# LPI 20:0

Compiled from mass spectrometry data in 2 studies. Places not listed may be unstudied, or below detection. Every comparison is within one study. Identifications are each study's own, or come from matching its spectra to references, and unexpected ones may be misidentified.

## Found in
• Neuro2A cells (Mus musculus); 1 study
• liver (Mus musculus); 1 study
• liver tumor (Mus musculus); 1 study

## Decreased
• liver tumors of male Alb-Cre mice aged 18 months vs livers of male Alb-Cre mice aged 18 months; SART1 knockout liver tumors vs wild type liver, at 18 months: 7.3x (n=3)